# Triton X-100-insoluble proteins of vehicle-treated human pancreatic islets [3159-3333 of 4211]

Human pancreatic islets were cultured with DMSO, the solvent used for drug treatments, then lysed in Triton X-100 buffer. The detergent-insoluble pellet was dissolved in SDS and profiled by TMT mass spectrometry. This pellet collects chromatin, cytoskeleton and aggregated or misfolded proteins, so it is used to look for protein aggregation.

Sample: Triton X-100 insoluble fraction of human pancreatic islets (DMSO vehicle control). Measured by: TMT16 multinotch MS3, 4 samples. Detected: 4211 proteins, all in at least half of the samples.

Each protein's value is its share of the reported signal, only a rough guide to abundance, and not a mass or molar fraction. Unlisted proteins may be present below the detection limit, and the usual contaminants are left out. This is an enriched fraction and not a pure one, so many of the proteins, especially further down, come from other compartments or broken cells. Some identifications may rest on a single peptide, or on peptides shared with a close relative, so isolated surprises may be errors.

3159. Membrane-bound transcription factor site-1 protease (MBTPS1)	6.5 ppm, annotated in: endoplasmic reticulum and Golgi
3160. Phosphatidylinositide phosphatase SAC2 (INPP5F)	6.5 ppm, annotated in: membrane and clathrin-coated pit
3161. Multifunctional methyltransferase subunit TRM112-like protein (TRMT112)	6.5 ppm, annotated in: nucleus and nucleoplasm
3162. Actin-like protein 6B (ACTL6B)	6.5 ppm, annotated in: nucleus
3163. Cytoplasmic dynein 1 intermediate chain 2 (DYNC1I2)	6.5 ppm, annotated in: cytoplasm and cytoskeleton
3164. Mesencephalic astrocyte-derived neurotrophic factor (MANF)	6.4 ppm, annotated in: secreted and endoplasmic reticulum
3165. Protein PRRC2B (PRRC2B)	6.4 ppm
3166. Matrix-remodeling-associated protein 5 (MXRA5)	6.4 ppm, annotated in: secreted
3167. Small ribosomal subunit protein mS29 (DAP3)	6.4 ppm, annotated in: mitochondrion
3168. Kinetochore-associated protein NSL1 homolog (NSL1)	6.4 ppm, annotated in: nucleus and chromosome
3169. Interferon-induced transmembrane protein 1 (IFITM1)	6.4 ppm, found in 3 of 4, annotated in: cell membrane and lysosome
3170. Mortality factor 4-like protein 2 (MORF4L2)	6.3 ppm, annotated in: nucleus
3171. A-kinase anchor protein 12 (AKAP12)	6.3 ppm, annotated in: cytoplasm and cell cortex
3172. Poly(A) polymerase beta (PAPOLB)	6.3 ppm, annotated in: nucleus
3173. Calcium load-activated calcium channel (TMCO1)	6.3 ppm, annotated in: endoplasmic reticulum and Golgi
3174. Programmed cell death protein 6 (PDCD6)	6.3 ppm, annotated in: endoplasmic reticulum and cytoplasmic vesicle
3175. Refilin-A (RFLNA)	6.3 ppm, annotated in: cytoplasm and cytoskeleton
3176. tRNA pseudouridine synthase-like 1 (PUSL1)	6.2 ppm
3177. KAT8 regulatory NSL complex subunit 1 (KANSL1)	6.2 ppm, annotated in: nucleus and chromosome
3178. SPRY domain-containing protein 3 (SPRYD3)	6.2 ppm
3179. Translation initiation factor eIF2B subunit alpha (EIF2B1)	6.2 ppm, annotated in: cytoplasm and cytosol
3180. Multiple inositol polyphosphate phosphatase 1 (MINPP1)	6.2 ppm, annotated in: endoplasmic reticulum and secreted
3181. SH2 domain-containing protein 5 (SH2D5)	6.2 ppm, annotated in: postsynaptic density
3182. Coiled-coil domain-containing protein 71 (CCDC71)	6.2 ppm
3183. Galactokinase (GALK1)	6.2 ppm
3184. 5'-3' exonuclease PLD3 (PLD3)	6.2 ppm, annotated in: endoplasmic reticulum and lysosome
3185. Xaa-Pro aminopeptidase 1 (XPNPEP1)	6.2 ppm, annotated in: cytoplasm and cytosol
3186. Epidermal growth factor receptor substrate 15-like 1 (EPS15L1)	6.1 ppm, annotated in: cell membrane and nucleus
3187. NHS-like protein 3 (NHSL3)	6.1 ppm
3188. HMG box transcription factor BBX (BBX)	6.1 ppm, annotated in: nucleus
3189. Mediator of RNA polymerase II transcription subunit 26 (MED26)	6.1 ppm, annotated in: nucleus
3190. Atypical kinase COQ8A, mitochondrial (COQ8A)	6.1 ppm, annotated in: mitochondrion
3191. Four and a half LIM domains protein 1 (FHL1)	6.1 ppm, annotated in: cytoplasm and nucleus
3192. Myeloid-derived growth factor (MYDGF)	6.1 ppm, annotated in: secreted and endoplasmic reticulum
3193. Heme oxygenase 2 (HMOX2)	6.1 ppm, annotated in: microsome membrane and endoplasmic reticulum
3194. Sorting nexin-2 (SNX2)	6.1 ppm, annotated in: early endosome membrane and cell projection
3195. Chromatin-remodeling ATPase INO80 (INO80)	6 ppm, annotated in: cytoplasm and nucleus
3196. 2'-5'-oligoadenylate synthase 2 (OAS2)	6 ppm, annotated in: cytoplasm and perinuclear region
3197. Carboxypeptidase Q (CPQ)	6 ppm, annotated in: endoplasmic reticulum and Golgi
3198. L-serine dehydratase/L-threonine deaminase (SDS)	6 ppm, annotated in: cytoplasm
3199. Kinesin-like protein KIF21A (KIF21A)	6 ppm, annotated in: cytoplasm and cytoskeleton
3200. Target of Nesh-SH3 (ABI3BP)	6 ppm, annotated in: secreted
3201. Golgi membrane protein 1 (GOLM1)	6 ppm, annotated in: Golgi
3202. Phosphofurin acidic cluster sorting protein 1 (PACS1)	5.9 ppm, annotated in: Golgi
3203. Small integral membrane protein 20 (SMIM20)	5.9 ppm, annotated in: mitochondrion and secreted
3204. Occludin (OCLN)	5.8 ppm, annotated in: cell membrane and cell junction
3205. Fatty acyl-CoA reductase 1 (FAR1)	5.8 ppm, annotated in: peroxisome
3206. Ubiquitin-like protein NEDD8 (NEDD8)	5.8 ppm, annotated in: nucleus
3207. E3 ubiquitin-protein ligase NEDD4-like (NEDD4L)	5.8 ppm, annotated in: cytoplasm and Golgi
3208. Stearoyl-CoA desaturase (SCD)	5.8 ppm, annotated in: endoplasmic reticulum
3209. Sterol 26-hydroxylase, mitochondrial (CYP27A1)	5.8 ppm, annotated in: mitochondrion
3210. Acyl-CoA:lysophosphatidylglycerol acyltransferase 1 (LPGAT1)	5.8 ppm, annotated in: endoplasmic reticulum
3211. ATP-binding cassette sub-family F member 2 (ABCF2)	5.8 ppm
3212. Gap junction alpha-1 protein (GJA1)	5.8 ppm, annotated in: cell membrane and cell junction
3213. G-protein coupled receptor-associated sorting protein 1 (GPRASP1)	5.8 ppm, annotated in: cytoplasm
3214. Fibroblast growth factor receptor substrate 2 (FRS2)	5.8 ppm, annotated in: endomembrane system
3215. RNA N(6)-adenosine-methyltransferase METTL16 (METTL16)	5.8 ppm, annotated in: nucleus and cytoplasm
3216. Microfibrillar-associated protein 5 (MFAP5)	5.8 ppm, annotated in: secreted and extracellular space
3217. Erbin (ERBIN)	5.7 ppm, annotated in: cell junction and hemidesmosome
3218. SPRY domain-containing protein 7 (SPRYD7)	5.7 ppm
3219. Ras-related protein Rab-31 (RAB31)	5.7 ppm, annotated in: Golgi and early endosome
3220. Proteasome adapter and scaffold protein ECM29 (ECPAS)	5.7 ppm, annotated in: endoplasmic reticulum and endosome
3221. Protein RUFY3 (RUFY3)	5.7 ppm, annotated in: cytoplasm and endomembrane system
3222. E3 ubiquitin-protein ligase Jade-2 (JADE2)	5.7 ppm
3223. Large ribosomal subunit protein mL64 (GADD45GIP1)	5.7 ppm, annotated in: mitochondrion and nucleus
3224. NAD(P)H dehydrogenase [quinone] 1 (NQO1)	5.7 ppm, annotated in: cytoplasm and cytosol
3225. NLR family member X1 (NLRX1)	5.7 ppm, annotated in: mitochondrion
3226. ATP-dependent translocase ABCB1 (ABCB1)	5.7 ppm, annotated in: cell membrane and apical cell membrane
3227. Heme-binding protein 1 (HEBP1)	5.7 ppm, annotated in: cytoplasm
3228. CCN family member 2 (CCN2)	5.7 ppm, annotated in: secreted and extracellular space
3229. Exocyst complex component 4 (EXOC4)	5.7 ppm, annotated in: midbody and midbody ring
3230. NADH dehydrogenase [ubiquinone] 1 beta subcomplex subunit 9 (NDUFB9)	5.6 ppm, annotated in: mitochondrion
3231. 5'-nucleotidase domain-containing protein 2 (NT5DC2)	5.6 ppm, annotated in: cytoplasm
3232. Protein diaphanous homolog 1 (DIAPH1)	5.6 ppm, annotated in: cell membrane and cell projection
3233. tRNA (34-2'-O)-methyltransferase regulator WDR6 (WDR6)	5.6 ppm, annotated in: cytoplasm
3234. Transcription initiation factor TFIID subunit 2 (TAF2)	5.6 ppm, annotated in: nucleus
3235. Cell cycle control protein 50B (TMEM30B)	5.6 ppm, annotated in: cell membrane
3236. Coiled-coil domain-containing protein 22 (CCDC22)	5.6 ppm, annotated in: endosome and cytoplasm
3237. Acyl-protein thioesterase 1 (LYPLA1)	5.6 ppm, annotated in: cytoplasm and cell membrane
3238. INO80 complex subunit D (INO80D)	5.6 ppm, annotated in: nucleus
3239. Cytochrome b-245 chaperone 1 (CYBC1)	5.6 ppm, annotated in: endoplasmic reticulum
3240. Non-homologous end joining factor IFFO1 (IFFO1)	5.5 ppm, annotated in: nucleus and nucleoplasm
3241. GATA zinc finger domain-containing protein 1 (GATAD1)	5.5 ppm, annotated in: nucleus
3242. Eukaryotic translation initiation factor 3 subunit G (EIF3G)	5.5 ppm, annotated in: cytoplasm and nucleus
3243. Selenocysteine-specific elongation factor (EEFSEC)	5.5 ppm, annotated in: cytoplasm and nucleus
3244. Acyl-protein thioesterase 2 (LYPLA2)	5.5 ppm, annotated in: cytoplasm
3245. Cysteine desulfurase (NFS1)	5.5 ppm, annotated in: mitochondrion and cytoplasm
3246. Gem-associated protein 5 (GEMIN5)	5.5 ppm, annotated in: nucleus and nucleoplasm
3247. Guanine nucleotide-binding protein subunit beta-4 (GNB4)	5.5 ppm
3248. Uncharacterized protein C11orf98 (C11orf98)	5.5 ppm
3249. Charged multivesicular body protein 3 (CHMP3)	5.5 ppm, annotated in: cytoplasm and cytosol
3250. Inverted formin-2 (INF2)	5.5 ppm, annotated in: cytoplasm and perinuclear region
3251. Double-stranded RNA-specific editase 1 (ADARB1)	5.5 ppm, annotated in: nucleus and nucleolus
3252. Ras-related protein Rab-21 (RAB21)	5.4 ppm, annotated in: endoplasmic reticulum and Golgi
3253. Ribosome quality control complex subunit NEMF (NEMF)	5.4 ppm, annotated in: cytoplasm and cytosol
3254. Chromodomain-helicase-DNA-binding protein 1 (CHD1)	5.4 ppm, annotated in: nucleus and cytoplasm
3255. Integrator complex subunit 14 (INTS14)	5.4 ppm, annotated in: nucleus
3256. Sulfotransferase 1A3 (SULT1A3)	5.4 ppm, annotated in: cytoplasm
3257. Protein cholesin (CHLSN)	5.4 ppm, annotated in: secreted
3258. Proton-coupled zinc antiporter SLC30A5 (SLC30A5)	5.4 ppm, annotated in: Golgi and cytoplasmic vesicle
3259. Sarcolemmal membrane-associated protein (SLMAP)	5.4 ppm, annotated in: cell membrane and sarcolemma
3260. PDZ and LIM domain protein 3 (PDLIM3)	5.4 ppm, annotated in: cytoplasm and myofibril
3261. Tumor protein p63-regulated gene 1-like protein (TPRG1L)	5.3 ppm, annotated in: cytoplasmic vesicle and secretory vesicle
3262. Sorting nexin-12 (SNX12)	5.3 ppm, annotated in: membrane
3263. Thrombospondin-2 (THBS2)	5.3 ppm
3264. Protein phosphatase methylesterase 1 (PPME1)	5.3 ppm
3265. Rab3 GTPase-activating protein non-catalytic subunit (RAB3GAP2)	5.3 ppm, annotated in: cytoplasm and endoplasmic reticulum
3266. Mitochondrial nucleoid-associated protein 1 (MTNAP1)	5.3 ppm, annotated in: mitochondrion
3267. Mediator of RNA polymerase II transcription subunit 10 (MED10)	5.3 ppm, annotated in: nucleus
3268. Histone deacetylase complex subunit SAP130 (SAP130)	5.3 ppm, annotated in: nucleus
3269. Protein FAM133B (FAM133B)	5.3 ppm
3270. Protein mono-ADP-ribosyltransferase PARP14 (PARP14)	5.3 ppm, annotated in: nucleus and cytoplasm
3271. Transmembrane emp24 domain-containing protein 5 (TMED5)	5.3 ppm, annotated in: endoplasmic reticulum and Golgi
3272. Rhotekin (RTKN)	5.3 ppm
3273. Receptor expression-enhancing protein 5 (REEP5)	5.3 ppm, annotated in: endoplasmic reticulum and sarcoplasmic reticulum membrane
3274. Prostatic acid phosphatase (ACP3)	5.3 ppm, annotated in: secreted and cell membrane
3275. Probable ATP-dependent RNA helicase DDX20 (DDX20)	5.3 ppm, annotated in: cytoplasm and nucleus
3276. Basigin (BSG)	5.2 ppm, annotated in: melanosome and cell membrane
3277. Malonate--CoA ligase ACSF3, mitochondrial (ACSF3)	5.2 ppm, annotated in: mitochondrion
3278. Large ribosomal subunit protein uL3m (MRPL3)	5.2 ppm, annotated in: mitochondrion
3279. N-acylethanolamine-hydrolyzing acid amidase (NAAA)	5.2 ppm, annotated in: lysosome and membrane
3280. Lysine-specific histone demethylase 2 (KDM1B)	5.2 ppm, annotated in: nucleus and chromosome
3281. Sterol-4-alpha-carboxylate 3-dehydrogenase, decarboxylating (NSDHL)	5.2 ppm, annotated in: endoplasmic reticulum and lipid droplet
3282. Retrotransposon Gag-like protein 8C (RTL8C)	5.2 ppm
3283. CUGBP Elav-like family member 2 (CELF2)	5.2 ppm, annotated in: nucleus and cytoplasm
3284. Lysozyme C (LYZ)	5.2 ppm, annotated in: secreted
3285. Exosome complex component RRP46 (EXOSC5)	5.2 ppm, annotated in: nucleus and nucleolus
3286. Tensin-3 (TNS3)	5.2 ppm, annotated in: cell junction and focal adhesion
3287. Microsomal glutathione S-transferase 1 (MGST1)	5.1 ppm, annotated in: endoplasmic reticulum and mitochondrion
3288. Protein MON2 homolog (MON2)	5.1 ppm, annotated in: early endosome membrane
3289. Myc target protein 1 (MYCT1)	5.1 ppm, annotated in: nucleus
3290. Urokinase plasminogen activator surface receptor (PLAUR)	5.1 ppm, annotated in: cell membrane and cell projection
3291. Secretory carrier-associated membrane protein 1 (SCAMP1)	5.1 ppm, annotated in: Golgi and recycling endosome membrane
3292. N-alpha-acetyltransferase 40 (NAA40)	5.1 ppm, annotated in: cytoplasm and nucleus
3293. Hydroxymethylglutaryl-CoA lyase, mitochondrial (HMGCL)	5.1 ppm, annotated in: mitochondrion and peroxisome
3294. CAAX prenyl protease 1 homolog (ZMPSTE24)	5.1 ppm, annotated in: endoplasmic reticulum and nucleus
3295. Transcription initiation factor IIA subunit 1 (GTF2A1)	5.1 ppm, annotated in: nucleus
3296. DNA dC->dU-editing enzyme APOBEC-3B (APOBEC3B)	5.1 ppm, annotated in: nucleus
3297. Leukocyte receptor cluster member 8 (LENG8)	5.1 ppm
3298. SPARC (SPARC)	5 ppm, found in 3 of 4, annotated in: secreted and extracellular space
3299. DmX-like protein 2 (DMXL2)	5 ppm, annotated in: cytoplasmic vesicle and secretory vesicle
3300. Leucine-rich repeat flightless-interacting protein 1 (LRRFIP1)	5 ppm, annotated in: nucleus and cytoplasm
3301. Bromodomain-containing protein 9 (BRD9)	5 ppm, annotated in: nucleus
3302. Pyruvate carboxylase, mitochondrial (PC)	5 ppm, annotated in: mitochondrion
3303. Ribonuclease P protein subunit p14 (RPP14)	5 ppm, annotated in: nucleus and nucleolus
3304. Microtubule-associated protein 1A (MAP1A)	5 ppm, annotated in: cytoplasm and cytoskeleton
3305. Nuclear factor related to kappa-B-binding protein (NFRKB)	5 ppm, annotated in: nucleus
3306. Choline/ethanolaminephosphotransferase 1 (CEPT1)	5 ppm, annotated in: endoplasmic reticulum and nucleus
3307. Serpin B6 (SERPINB6)	5 ppm, annotated in: cytoplasm
3308. PDZ domain-containing protein GIPC1 (GIPC1)	5 ppm, annotated in: cytoplasm and membrane
3309. Diablo IAP-binding mitochondrial protein (DIABLO)	5 ppm, annotated in: mitochondrion and cytoplasm
3310. Secernin-1 (SCRN1)	5 ppm, annotated in: cytoplasm
3311. G patch domain-containing protein 1 (GPATCH1)	5 ppm
3312. Mediator of RNA polymerase II transcription subunit 24 (MED24)	4.9 ppm, annotated in: nucleus
3313. DET1- and DDB1-associated protein 1 (DDA1)	4.9 ppm
3314. Rho GTPase-activating protein 17 (ARHGAP17)	4.9 ppm, annotated in: membrane and cytoplasm
3315. GPI-anchor transamidase component PIGT (PIGT)	4.9 ppm, annotated in: endoplasmic reticulum
3316. NBAS subunit of NRZ tethering complex (NBAS)	4.9 ppm, annotated in: cytoplasm and endoplasmic reticulum
3317. Galectin-7 (LGALS7)	4.9 ppm, annotated in: cytoplasm and nucleus
3318. Inositol polyphosphate 5-phosphatase K (INPP5K)	4.9 ppm, annotated in: endoplasmic reticulum and cytoplasm
3319. CD2 antigen cytoplasmic tail-binding protein 2 (CD2BP2)	4.9 ppm, annotated in: cytoplasm and nucleus
3320. Vacuolar protein sorting-associated protein VTA1 homolog (VTA1)	4.9 ppm, annotated in: cytoplasm and endosome membrane
3321. Dynamin-1-like protein (DNM1L)	4.9 ppm, annotated in: cytoplasm and cytosol
3322. Proton-coupled zinc antiporter SLC30A9, mitochondrial (SLC30A9)	4.9 ppm, annotated in: mitochondrion and nucleus
3323. Serine palmitoyltransferase 1 (SPTLC1)	4.9 ppm, annotated in: endoplasmic reticulum
3324. Cyclin-dependent kinase 13 (CDK13)	4.9 ppm, annotated in: nucleus
3325. Transmembrane 9 superfamily member 1 (TM9SF1)	4.9 ppm, annotated in: lysosome and cytoplasmic vesicle
3326. Polymerase delta-interacting protein 2 (POLDIP2)	4.9 ppm, annotated in: mitochondrion and nucleus
3327. Regenerating islet-derived protein 3-alpha (REG3A)	4.8 ppm, found in 3 of 4, annotated in: secreted
3328. Syndetin (VPS50)	4.8 ppm, annotated in: recycling endosome and membrane
3329. DDB1- and CUL4-associated factor 1 (DCAF1)	4.8 ppm, annotated in: cytoplasm and nucleus
3330. Mitochondrial nicotinamide adenine dinucleotide transporter SLC25A52 (SLC25A52)	4.8 ppm, annotated in: mitochondrion
3331. Adrenocortical dysplasia protein homolog (ACD)	4.8 ppm, annotated in: nucleus and chromosome
3332. Cyclin-dependent kinase 17 (CDK17)	4.8 ppm
3333. Annexin A3 (ANXA3)	4.8 ppm